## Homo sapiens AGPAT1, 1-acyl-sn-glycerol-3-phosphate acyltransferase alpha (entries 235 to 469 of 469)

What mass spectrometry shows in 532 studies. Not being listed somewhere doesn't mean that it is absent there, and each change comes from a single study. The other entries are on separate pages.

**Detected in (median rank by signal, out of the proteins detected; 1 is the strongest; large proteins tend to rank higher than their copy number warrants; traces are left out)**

* LS180 cells; rank 5100 of 11000 (1 study)
* testis; rank 3700 of 5700 (1 study)
* kidney tubular epithelial cells; rank 4700 of 9200 (1 study)
* iPSC-derived cardiac cells; rank 4000 of 6800 (1 study)
* SaOS-2 cells; rank 4100 of 7000 (1 study)
* BT-20 cells; rank 4400 of 8100 (1 study)
* HFF-1 cells; rank 4100 of 7200 (2 studies, 2900 to 5400)
* LNCaP AI cells; rank 4000 of 6700 (1 study)
* endothelial colony forming cells; rank 4500 of 8300 (1 study)
* HCT116 cells; rank 4400 of 7800 (9 studies, middle half 4000 to 4800)
* embryoid bodies; rank 4200 of 7200 (1 study)
* vertebra; rank 3700 of 5700 (1 study)
* KYSE-270 cells; rank 4500 of 8300 (1 study)
* pancreas; rank 3900 of 6300 (2 studies, 3800 to 4100)
* peripheral blood mononuclear cells; rank 4000 of 6500 (2 studies, 3600 to 4300)
* DKFZ-BT66 cells; rank 3700 of 5700 (1 study)
* heart left ventricle; rank 4100 of 6800 (2 studies, 3700 to 4500)
* KM12C cells; rank 4100 of 6800 (1 study)
* cultured adipocytes; rank 3900 of 6000 (1 study)
* right atrium; rank 3600 of 5200 (1 study)
* RCC4 cells; rank 4000 of 6300 (1 study)
* pelvis; rank 3700 of 5400 (1 study)
* articular chondrocytes; rank 4300 of 7200 (1 study)
* glioma stem cells; rank 4600 of 8500 (2 studies, 3200 to 6100)
* colon organoids; rank 4400 of 7500 (1 study)
* BT-549 cells; rank 4300 of 7200 (2 studies, 3600 to 5100)
* foreskin fibroblasts; rank 4300 of 7200 (1 study)
* LP-1 cells; rank 4600 of 8100 (1 study)
* pelvis bone marrow; rank 3800 of 5500 (1 study)
* HT-1080 cells; rank 4700 of 8500 (2 studies, 4400 to 5000)
* U1 cells (Homo sapiens with Human immunodeficiency virus 1); rank 4100 of 6400 (1 study)
* MDA-MB-468 cells; rank 5300 of 11000 (1 study)
* COR-L24 cells; rank 4700 of 8500 (1 study)
* SK-MEL-147 cells; rank 4600 of 8000 (1 study)
* breast; rank 3900 of 5900 (1 study)
* interventricular septum; rank 3800 of 5400 (1 study)
* A375R cells; rank 3900 of 5600 (1 study)
* OVCAR-8 cells; rank 4100 of 6300 (2 studies, 3600 to 4600)
* SW480 cells; rank 4300 of 6900 (5 studies, 3200 to 5700)
* U937 cells; rank 4200 of 6400 (3 studies, 2100 to 4600)
* blood outgrowth endothelial cells; rank 4800 of 8300 (1 study)
* HT-29 cells; rank 4800 of 8300 (4 studies, 2300 to 5200)
* NCI-H292 cells; rank 4100 of 6000 (1 study)
* Jurkat cells; rank 4600 of 7500 (7 studies, 2600 to 5200)
* Ishikawa cells; rank 4400 of 6800 (1 study)
* trophectoderm-like cells; rank 4900 of 8600 (1 study)
* ovarian clear cell carcinoma cells; rank 4200 of 6100 (1 study)
* transplanted colon organoids; rank 4400 of 6700 (1 study)
* HFFF2 cells (Homo sapiens with Human betaherpesvirus 5); rank 4400 of 6800 (1 study)
* AGS cells; rank 4300 of 6500 (2 studies, 3600 to 5000)
* NCI-H1975 cells; rank 4800 of 7900 (1 study)
* DLD-1 cells; rank 5200 of 9300 (2 studies, 4800 to 5600)
* fibroblasts (Homo sapiens with Murine respirovirus); rank 4600 of 7300 (1 study)
* MCF-7 cells; rank 4700 of 7500 (6 studies, 2900 to 5400)
* KCNR cells; rank 5100 of 8700 (1 study)
* OV231 cells; rank 4600 of 7200 (1 study)
* gastric cancer cell lines; rank 4700 of 7500 (1 study)
* AsPC-1 cells; rank 4500 of 6700 (1 study)
* metastatic pancreatic ductal adenocarcinoma tumor; rank 4700 of 7000 (1 study)
* GAMG cells; rank 4500 of 6600 (1 study)
* LPS141 cells; rank 4600 of 6600 (1 study)
* 1321N1 cells; rank 5900 of 11000 (1 study)
* cardiac endothelial cells; rank 5200 of 8400 (1 study)
* head and neck squamous cell carcinoma tumor; rank 5500 of 9200 (1 study)
* liver endothelial cells; rank 5200 of 8400 (1 study)
* HUVEC; rank 5000 of 7500 (4 studies, 4100 to 5400)
* A549 cells (Homo sapiens with Influenza A virus); rank 5400 of 8800 (2 studies, 5300 to 5500)
* MAST109 cells; rank 5500 of 8700 (1 study)
* Flp-In 293 cells; rank 5200 of 7700 (1 study)
* Mast97 cells; rank 5500 of 8700 (1 study)
* colorectal tumor; rank 5900 of 10000 (1 study)
* lymphoma cell lines; rank 5700 of 9100 (1 study)
* A-498 cells; rank 5100 of 7400 (1 study)
* iPSC-derived retinal pigment epithelium; rank 5200 of 7600 (1 study)
* OVCAR-3 cells; rank 5600 of 8700 (2 studies, 4700 to 6500)
* lentoid bodies; rank 5700 of 8700 (1 study)
* mobilized peripheral blood CD34+ cells; rank 5500 of 8300 (1 study)
* aortic endothelial cells; rank 5700 of 8600 (1 study)
* kidney endothelial cells; rank 5800 of 8500 (1 study)
* brain endothelial cells; rank 5900 of 8500 (1 study)
* SNU-C5 cells (Homo sapiens with Escherichia coli); rank 6300 of 9100 (1 study)

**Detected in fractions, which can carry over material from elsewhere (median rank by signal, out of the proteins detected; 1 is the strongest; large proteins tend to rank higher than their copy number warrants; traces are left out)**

* NB-EBC1 cells, plasma membrane; rank 460 of 5000 (1 study)
* lung adenocarcinoma cell lines, membranes; rank 400 of 2200 (1 study)
* K562 cells, mitochondria; rank 530 of 3100 (1 study)
* SK-N-AS cells, plasma membrane; rank 680 of 4400 (1 study)
* IMR-90 cells, soluble fraction; rank 880 of 7100 (1 study)
* NBL-S cells, plasma membrane; rank 860 of 4800 (1 study)
* NLF cells, plasma membrane; rank 840 of 4300 (1 study)
* K562 cells, mitochondria insoluble fraction; rank 680 of 2700 (1 study)
* IMR-90 cells, insoluble fraction; rank 1100 of 7300 (1 study)
* HEK293 cells, mitochondria; rank 1200 of 7000 (2 studies, 560 to 1800)
* SK-N-BE(2)-C cells, plasma membrane; rank 1100 of 4900 (1 study)
* HEK293T cells, REEP5-positive ER membrane vesicles; rank 950 of 3700 (1 study)
* SH-SY5Y cells, plasma membrane; rank 1100 of 4600 (1 study)
* MDA-MB-231 cells, membranes; rank 1200 of 4300 (1 study)
* neuroblastoma xenograft, plasma membrane; rank 1300 of 4400 (1 study)
* brain white matter, myelin; rank 1300 of 4600 (1 study)
* glioblastoma cells, mitochondria-associated membranes; rank 1900 of 7500 (1 study)
* cerebral cortex, microvessels; rank 1800 of 6100 (1 study)

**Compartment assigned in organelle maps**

* endoplasmic reticulum; Flp-In 293 cells, MRC-5 cells, fibroblasts, U2OS cells, HEK293 cells, THP-1 cells, A549 cells

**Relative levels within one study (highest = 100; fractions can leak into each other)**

* HCC1187 cells 100, BT-549 cells 81, HCC1937 cells 69, HCC1569 cells 57, down to SK-BR-3 cells 36
* MDA-MB-231 cells 100, HCC2157 cells 71, BT-549 cells 62, MDA-MB-468 cells 57, down to HCC1599 cells 43
* Kupffer cells 100, hepatic stellate cells 56, hepatocytes 44, liver sinusoidal endothelial cells 12
* SH-4 cells 100, SK-MEL-3 cells 92, RPMI-7951 cells 83, SK-MEL-1 cells 60, down to A375 cells 32
* Caco-2 cells membranes 100, PNT2 cells membranes 23
* stromal vascular fraction 100, white adipose tissue 66, adipocytes 38
* Hep3B cells 100, PLC/PRF/5 cells 87, SNU-182 cells 72, SNU-387 cells 66, down to HuH-1 cells 21
* K562 cells 100, SK-MEL-2 cells 91, NCI-H2030 cells 80, SK-MEL-147 cells 51, down to A431 cells 17
* SW1990 cells 100, AsPC-1 cells 38, Panc 10.05 cells 9, PANC-1 cells 7, down to MIA PaCa-2 cells 4
* astrocytes 100, GIN8 cells 81, GIN28 cells 76, GIN31 cells 49
* fractions of neural stem cells: nucleus 100, whole 53, cytosol 42
* K562 cells 100, NOMO-1 cells 34, MOLM-16 cells 29
* fractions of HEK293T cells: REEP5-positive ER membrane vesicles 100, microsomes 27, whole 20
* fractions of MDA-MB-231 cells: motile vesicles 100, blebbisomes 80, large extracellular vesicles 79, small extracellular vesicles 14

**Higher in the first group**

* human 1BR3-hTERT immortalized fibroblasts; 6 Gy irradiation (48 h) vs untreated, in PBRM1 knockout cells: 1.3-fold (n=2)
* human 22Rv1 prostate cancer cells vs human RWPE-1 benign prostate epithelial cells; 22Rv1 prostate cancer cells vs benign RWPE-1 cells, both in MEM: 2.1-fold (n=3)
* human A549 lung carcinoma cells; cisplatin vs dimethylformamide vehicle: 1.5-fold (n=5)
* human acute myeloid leukaemia cells; TGS1 knockdown vs control shRNA: 1.8-fold (n=3)
* human ASC/TERT1 adipose-derived mesenchymal stem cells carrying an empty vector; osteogenic induction for 14 days vs growth medium (day 0), mock control cells: 2.3-fold (n=3)
* human bone marrow-derived mesenchymal stromal cells expanded in culture; adipogenic differentiation (14 days) vs undifferentiated: 2-fold (n=5)
* 10-week cortical organoids differentiated from human induced pluripotent stem cells vs human induced pluripotent stem cells (UCLiOO017-A-1 line); cortical organoids (IDMA medium) vs undifferentiated iPSCs: 3.2-fold (n=3)
* 10-week cortical organoids differentiated from human induced pluripotent stem cells vs human induced pluripotent stem cells (UCLiOO017-A-1 line); cortical organoids (BrainPhys medium) vs undifferentiated iPSCs: 5.7-fold (n=3)
* cultured human cells; STM METTL3 inhibitor vs DMSO: 1.4-fold (n=4)
* human neural stem cells differentiated in culture for 14 days vs human neural stem cells in culture; 14 days of differentiation (PBS) vs undifferentiated: 1.6-fold (n=3)
* human HEK293 wild-type cells; hypoxia (1% O2, 1 week) vs normoxia (21% O2): 1.7-fold (n=3)
* human HEK293T cells; chronic heat stress 39 °C for 4 days vs 37 °C, wild type: 1.7-fold (n=3)
* human HEK293T cells; chronic heat stress 39 °C for 4 days vs 37 °C, Hsp90α knockout: 1.7-fold (n=3)
* human HEK293T cells; chronic heat stress 39 °C for 4 days vs 37 °C, Hsp90β knockout: 1.6-fold (n=3)
* human HEK293T cells; cPDS vs untreated: 1.8-fold (n=5)
* CD34-positive hematopoietic stem cells from mobilized peripheral blood of healthy donors, expanded in vitro; 14 days on 2D polystyrene vs day 0: 1.7-fold (n=4)
* CD34-positive hematopoietic stem cells from mobilized peripheral blood of healthy donors, expanded in vitro; 14 days on 3D PDMS scaffolds vs day 0: 1.9-fold (n=4)
* human Huh7 hepatoma cells; MERS-CoV infection (24 h) vs mock: 1.5-fold (n=3)
* NP-40-insoluble fraction of human IMR90 lung fibroblasts; replicative senescent vs proliferative, both ATP-supplemented: 1.7-fold (n=4)
* induced hepatocytes differentiated from human iPSCs in culture vs human induced pluripotent stem cells; induced hepatocytes vs iPSCs, both control: 2.5-fold (n=5)
* human hiPSC-derived Ngn2-induced neurons vs human hiPSCs; Ngn2-induced neurons (18 days) vs hiPSCs: 4.1-fold (n=2)
* H9 human embryonic stem cells differentiating into induced neurons by NGN2 induction; day 4 vs day 0 of neuronal differentiation: 1.3-fold (n=2)
* H9 human embryonic stem cells differentiating into induced neurons by NGN2 induction; day 6 vs day 0 of neuronal differentiation: 1.7-fold (n=2)
* H9 human embryonic stem cells differentiating into induced neurons by NGN2 induction; day 8 vs day 0 of neuronal differentiation: 2.3-fold (n=2)
* H9 human embryonic stem cells differentiating into induced neurons by NGN2 induction; day 10 vs day 0 of neuronal differentiation: 2.7-fold (n=2)
* H9 human embryonic stem cells differentiating into induced neurons by NGN2 induction; day 12 vs day 0 of neuronal differentiation: 2.8-fold (n=2)
* human iPSC-derived NGN2-induced glial-free excitatory neurons (igNeurons) differentiated from iPSCs; 9 days of differentiation vs undifferentiated iPSCs: 4.3-fold (n=3)
* human iPSC-derived NGN2-induced glial-free excitatory neurons (igNeurons) differentiated from iPSCs; day 40 neurons vs undifferentiated iPSCs: 3.7-fold (n=3)
* human iPSC-derived cells carrying doxycycline-inducible NGN2, cultured feeder-free; day 7 of neuronal induction vs undifferentiated iPSCs: 2.9-fold (n=3)
* human iPSC-derived cells carrying doxycycline-inducible NGN2, cultured feeder-free; day 14 of neuronal induction vs undifferentiated iPSCs: 3.1-fold (n=3)
* small extracellular vesicles from the supernatant of human iPSC-derived astrocytes; JC polyomavirus infection (day 14) vs mock infection: 1.7-fold (n=4)
* human iPSC-derived cardiomyocytes; day 60 vs day 5 of maturation, cTnC D65A mutant: 7.5-fold (n=3)
* human KOLF2.1J iPSCs differentiated into neurons in culture; day 3 of neuronal differentiation vs undifferentiated iPSCs: 2.2-fold (n=5)
* human KOLF2.1J iPSCs differentiated into neurons in culture; day 7 of neuronal differentiation vs undifferentiated iPSCs: 8-fold (n=5)
* human KOLF2.1J iPSCs differentiated into neurons in culture; day 10 of neuronal differentiation vs undifferentiated iPSCs: 11-fold (n=5)
* human KOLF2.1J iPSCs differentiated into neurons in culture; day 14 of neuronal differentiation vs undifferentiated iPSCs: 14-fold (n=5); this study has 2 more such comparisons
* human Ff-I01 iPSCs differentiated into hepatocyte-like cells in 2D culture; day 4 of differentiation vs day 0 iPSCs: 2.4-fold (n=2)
* human Ff-I01 iPSCs differentiated into hepatocyte-like cells in 2D culture; day 7 of differentiation vs day 0 iPSCs: 4.5-fold (n=3)
* human Ff-I01 iPSCs differentiated into hepatocyte-like cells in 2D culture; day 9 of differentiation vs day 0 iPSCs: 4.6-fold (n=3)
* human Ff-I01 iPSCs differentiated into hepatocyte-like cells in 2D culture; day 11 of differentiation vs day 0 iPSCs: 6.4-fold (n=3); this study has 3 more such comparisons
* human jejunal enteroids derived from adult stem cells; apical-out suspension culture vs Matrigel culture, both in differentiation medium for 6 days: 2.5-fold (n=4)
* human K562 cells with SNORD127 gene inactivated; PMA vs untreated, in SNORD127-inactivated cells: 1.6-fold (n=3)
* human K562 leukemia cells; CDS2 knockout vs control sgRNA: 1.8-fold (n=4)
* human K562 cells stably transduced with a lentiviral vector; LIN28A overexpression vs empty vector: 1.3-fold (n=3)
* immortalized human KM155C25 skeletal muscle satellite cells; differentiation day 4 (96 h) vs proliferating myoblasts (day -1): 1.3-fold (n=3)
* human LUHMES cells differentiated towards neurons in culture; day 15 of differentiation vs day 0, wild type: quantified only in WT day 15 (n=3)
* human MCF10A cells; TGF-β1 (10 days) vs untreated: 1.3-fold (n=2)
* human MCF7 breast cancer cells; STARD7 shRNA knockdown vs control shRNA: 1.5-fold (n=3)
* human MCF-7 breast cancer cells; 3T3-L1A-derived extracellular vesicles (2 µg/ml, 48 h) vs untreated: 3.3-fold (n=9)
* human MCF7 breast cancer cells; tamoxifen-resistant (TAMR) vs parental, both serum-starved and unstimulated: 1.8-fold (n=3)
* human MCF7 breast cancer cells; tamoxifen-resistant (TAMR) cells with 4-hydroxytamoxifen vs parental cells in normal medium: 1.8-fold (n=3)
* human MDA-MB-231 triple-negative breast cancer cells; radioresistant vs parental (radiosensitive): 2.3-fold (n=3)
* human OMM2.5 uveal melanoma cells expressing Cas9 with a doxycycline-inducible CDS2 sgRNA; doxycycline-induced CDS2 knockout vs DMSO vehicle: 1.6-fold (n=3)
* human PaTu-8988T pancreatic cancer cells; 5 uM brequinar (24 h) vs DMSO: 1.4-fold (n=3)
* human PC3 prostate cancer cells vs human RWPE-1 benign prostate epithelial cells; PC3 prostate cancer cells vs benign RWPE-1 cells, both in MEM: 2.2-fold (n=3)
* human ReNcell neural stem cells differentiated into neurons; day 3 vs day 0 of neuronal induction, 2D culture: 1.9-fold (n=2)
* human ReNcell neural stem cells differentiated into neurons; day 8 vs day 0 of neuronal induction, 2D culture: 2.8-fold (n=2)
* human ReNcell neural stem cells differentiated into neurons; day 18 vs day 0 of neuronal induction, 2D culture: 2.8-fold (n=2)
* human ReNcell neural stem cells differentiated into neurons; day 3 vs day 0 of neuronal induction, 3D culture: 1.4-fold (n=2); this study has 2 more such comparisons
* in vitro differentiated human SGBS adipocytes; 10 µM TBBPA vs DMSO (8 days): 1.6-fold (n=4)
* human SH-SY5Y neuroblastoma cells; differentiated vs undifferentiated, wild type: 2.1-fold (n=3)
* human SH-SY5Y neuroblastoma cells; heterozygous USP7 knockout vs wild type, differentiated: 1.6-fold (n=3)
* human SH-SY5Y neuroblastoma cells; FT671 vs DMSO, undifferentiated: 1.6-fold (n=3)
* human SH-SY5Y neuroblastoma cells; retinoic acid in 10% FBS for 6 days vs undifferentiated: 5.6-fold (n=3)
* human SH-SY5Y neuroblastoma cells; differentiation for 10 days vs undifferentiated, wild type: 1.7-fold (n=3)
* human pluripotent stem cells differentiating into cerebral organoids; 4 days vs 0 min of differentiation: 1.3-fold (n=4)
* intact dorsal forebrain-enriched telencephalic organoids grown from human H9 embryonic stem cells; day 90 vs day 60: 1.5-fold (n=3)
* formalin-fixed paraffin-embedded testis biopsies from men with azoospermia; Sertoli cell only syndrome vs obstructive azoospermia with normal spermatogenesis: 1.8-fold (n=9)
* PMA-differentiated human THP-1 macrophages vs human THP-1 cells; PMA-differentiated M0 macrophages vs undifferentiated THP-1 monocytes: 1.9-fold (n=3)
* human U1 promonocytic cells latently infected with HIV-1; DON vs untreated: 1.3-fold (n=3)
* human U1 promonocytic cells latently infected with HIV-1; DON plus prostratin vs untreated: 1.4-fold (n=3)
* human U937 promonocytic cells; DON vs untreated: 1.4-fold (n=3)
* human U937 promonocytic cells; DON plus prostratin vs untreated: 1.3-fold (n=3)
* tissue-engineered human veins; reconditioning with whole blood vs decellularized: 1.3-fold (n=15)
* human WI-38 fibroblast cells; aging vs control: 1.8-fold

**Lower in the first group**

* human A375 melanoma cells; CR-1-31-B (10 nM, 36 h) vs DMSO: 1.6-fold (n=4)
* primary B cells isolated from human peripheral blood and cultured; EBV infection (2 days) vs uninfected: 1.6-fold (n=3)
* primary B cells isolated from human peripheral blood and cultured; EBV infection (4 days) vs uninfected: 1.5-fold (n=3)
* primary B cells isolated from human peripheral blood and cultured; EBV infection (7 days) vs uninfected: 1.6-fold (n=3)
* cultured human cancer cells carrying mutant p53 R273H; p53 and p62 double knockdown vs control shRNA: 1.6-fold (n=2)
* embryoid bodies differentiated from human HS980 embryonic stem cells vs human HS980 embryonic stem cells; embryoid body differentiation vs undifferentiated stem cells: 1.5-fold (n=3)
* FACS-sorted erythroid cells from in vitro differentiation of human CD34+ hematopoietic stem and progenitor cells; orthochromatic stage vs polychromatophilic stage: 4-fold (n=4)
* frontal cortex tissue homogenates from human donors; Alzheimer's disease (Braak 4-6) vs non-demented controls (Braak 0-3): 1.7-fold (n=30)
* human HCT116 colon cancer cells; 40 µM berberine vs DMSO control: quantified only in control (n=3, technical repeats)
* human HCT116 cells with auxin-inducible degron-tagged UPF1; auxin-induced UPF1 depletion (24 h) vs DMSO: 1.6-fold (n=4)
* hepatic progenitor cells (day 9 of differentiation) derived from human embryonic stem cells; HNF4A DNA-binding domain deletion vs wild type, at day 9: 3.9-fold (n=4)
* immature hepatocytes (day 16 of differentiation) derived from human embryonic stem cells; HNF4A DNA-binding domain deletion vs wild type, at day 16: 2.4-fold (n=4)
* human HT-29 colorectal adenocarcinoma cells; 50 µM mitragynine (24 h) vs DMSO vehicle: 1.6-fold (n=5)
* human induced pluripotent stem cell-derived retinal pigment epithelium monolayers; 48 h after enzymatic dissociation vs undissociated monolayer: 1.3-fold (n=3)
* human SKOV3-IP1 ovarian cancer cells; 500 nM decitabine vs untreated: 2.5-fold (n=3)
* human SUM159 breast cancer cells; MZ1-resistant vs parental: 3.6-fold (n=4)

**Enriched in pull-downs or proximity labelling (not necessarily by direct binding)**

* anti-FLAG pull-downs from human 293FT cells; FLAG-SPSB1 pull-down vs empty vector pull-down: 6.9-fold (n=4)
* StcE E447D mucin pull-downs from human Capan-2 pancreatic cancer cell lysate vs human Capan-2 pancreatic cancer cell lysate; StcE E447D pull-down vs unenriched lysate: 24-fold (n=3)
* streptavidin pull-downs of mitochondrial fractions from human cultured cells expressing TurboID (BF) fusions; NDUFA9 pull-down vs mitochondrial-targeted control, empty vector, DMSO: quantified only in NDUFA9 empty DMSO (n=3)
* streptavidin pull-downs of mitochondrial fractions from human cultured cells expressing TurboID (BF) fusions; ATP5A pull-down vs mitochondrial-targeted control, empty vector, DMSO: quantified only in ATP5A empty DMSO (n=3)
* acyl-biotin exchange pull-downs from human HEK293T cells; with hydroxylamine vs without hydroxylamine: quantified only in with hydroxylamine (n=2)
* anti-FLAG pull-downs from human HEK293T cells; FLAG-USP19 pull-down vs FLAG-MXRA8 pull-down: 2.6-fold (n=4)
* human HEK293T cells expressing EMC3-mScarlet epitope-tag constructs; ER-tag anti-HA IP vs control-tag IP: quantified only in ER IP (n=3)
* streptavidin pull-downs from ER membrane fractions of human HEK293T cells treated with oleic acid; TurboID-TMEM120A vs TurboID-NES: 14-fold (n=3)
* anti-FLAG pull-downs from human MDA-MB-231 cells; Flag-UBL3 pull-down vs Flag empty vector: quantified only in Flag-UBL3 (n=3)
* streptavidin pull-downs from human cells with doxycycline-induced NRAS Q61R expression after 14 days of senescence induction; 673A-Ald probe pull-down vs DMSO no-probe control: 5-fold (n=4)
* streptavidin pull-downs from human cells with doxycycline-induced NRAS Q61R expression after 14 days of senescence induction; 673A-MA probe pull-down vs DMSO no-probe control: 16-fold (n=4)
* probe-labelled, click-enriched proteins from human PANC-1 cells overexpressing ZDHHC15; ZDHHC15(Y184G) vs wild-type ZDHHC15, both labelled with 20-cPr probe: quantified only in Y184G mutant (n=4)
* BioID proximity-labelled proteins from human T-REx HEK293 cells; NS2A BioID vs negative control: 7.2-fold (n=3)
* BioID proximity-labelled proteins from human T-REx HEK293 cells; NS4A BioID vs negative control: 12-fold (n=4)
* BioID proximity-labelled proteins from human T-REx HEK293 cells; NS4B BioID vs negative control: 5.7-fold (n=4)

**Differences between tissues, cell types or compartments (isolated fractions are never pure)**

* Homo sapiens; primary adipocytes vs stromal vascular fraction: 2.6-fold lower (n=7)
* Homo sapiens CD4+ T cells; membrane/organelle fraction vs cytosol, resting cells: 2.5-fold higher (n=3)
* cortical brain tissue of healthy adult humans; isolated cerebral vessels vs bulk cortical tissue: 4.4-fold higher (n=4)
* human HEK293T cells expressing cleavable epitope-tagged REEP5; microsomes vs cell lysate: 1.3-fold higher (n=3)
* Homo sapiens; HepG2 cells vs PH5CH hepatocytes: 1.8-fold higher (n=3)
* Homo sapiens; HUVECs vs iPSCs: 2.4-fold lower (n=3)
* Homo sapiens; liver sinusoidal endothelial cells vs hepatocytes: 3.5-fold lower (n=3)
* extracellular vesicles from human MDA-MB-231 breast cancer cells; MoVes vs small EVs: 7.2-fold higher (n=3)
* human neural stem cells; nucleus vs whole cell input: 1.6-fold higher (n=4)
* human neural stem cells; nucleus vs cytosol: 2.1-fold higher (n=4)
* Homo sapiens; hSYN1::dTomato+ neurons vs SOX2::EGFP+ progenitors at day 60: 1.5-fold higher (n=3)
* Homo sapiens; hSYN1::dTomato+ neurons vs SOX2::EGFP+ progenitors at day 90: 1.5-fold higher (n=3)
* Homo sapiens; hSYN1::dTomato+ neurons vs SOX2::EGFP+ progenitors at day 120: 1.4-fold higher (n=3)
* Homo sapiens; islets vs exocrine tissue, non-pregnant: 1.7-fold higher (n=6)